**Pot1 Protection of telomeres protein 1 in Mus musculus [Q91WC1]**

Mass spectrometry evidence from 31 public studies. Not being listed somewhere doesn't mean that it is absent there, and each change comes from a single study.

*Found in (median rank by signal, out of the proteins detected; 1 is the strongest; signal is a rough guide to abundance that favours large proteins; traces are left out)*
• MutuDC cells	rank 2200 of 6400 (1 study)
• activated CD4+ T cells	rank 2700 of 4600 (2 studies, 2400 to 3000)
• B16-F10 cells	rank 3600 of 7400 (1 study)
• naive CD4+ T cells	rank 2700 of 3800 (1 study)
• embryonic stem cells	rank 4000 of 7200 (5 studies, 2000 to 5600)
• B cells	rank 4100 of 6800 (2 studies, 4000 to 4200)
• ML-1 cells	rank 4100 of 7000 (1 study)
• cytotoxic T cells	rank 4100 of 6000 (1 study)
• Th2 cells	rank 4500 of 7100 (1 study)
• spermatogonia	rank 4600 of 7300 (1 study)
• IMG microglial cells	rank 5000 of 8100 (1 study)
• CD8+ T cells	rank 4800 of 7500 (2 studies, 4600 to 5000)
• embryonic fibroblasts	rank 4800 of 7100 (2 studies, 4500 to 5200)
• CD4+ T cells	rank 5000 of 7400 (2 studies, 4900 to 5200)
• spinal cord macrophages	rank 5800 of 8400 (1 study)
• blood progenitor cells	rank 5800 of 8300 (1 study)
• primary neurons	rank 6200 of 9200 (1 study)

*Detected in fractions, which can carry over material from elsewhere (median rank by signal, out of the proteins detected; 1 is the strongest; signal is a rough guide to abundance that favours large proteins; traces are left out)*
• brain microvessels, microvascular fragments	rank 970 of 9100 (1 study)
• embryonic stem cells, chromatin	rank 2000 of 7900 (1 study)

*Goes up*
• Ndufs4 knockout vs non-targeting control, in allograft tumors of mouse melanoma cells grown in C57BL/6 mice: 1.5x (n=4)

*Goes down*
• activated vs naive, in primary B cells from mouse lymph nodes: 2.6x (n=3)
• LPS and IL-4 (24 h) vs naive, in CD19+ B cells sorted from lymph nodes of adult C57BL/6 mice: 2.6x (n=3)
• anti-CD40 (40 h) vs naive, in B cells purified from lymph nodes of adult C57BL/6 mice: 3.2x (n=3)
• anti-CD40 + IL-4 (40 h) vs naive, in B cells purified from lymph nodes of adult C57BL/6 mice: 2.2x (n=3)
• anti-IgM (40 h) vs naive, in B cells purified from lymph nodes of adult C57BL/6 mice: 2x (n=3)
• anti-IgM + IL-4 (40 h) vs naive, in B cells purified from lymph nodes of adult C57BL/6 mice: 1.6x (n=3)
• methyl beta-cyclodextrin (24 h) vs vehicle, in membrane fraction of bone marrow cells from INR leukemic mice cultured ex vivo: 1.6x (n=3)
• 4 weeks vs 1 week of age, in brain of C57BL/6J mice: 1.7x (n=9)

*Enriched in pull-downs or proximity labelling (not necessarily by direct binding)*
• TRF2 ChIP vs IgG ChIP, in ChIP pull-downs of crosslinked chromatin from mouse R1E embryonic stem cells: 660x (n=4)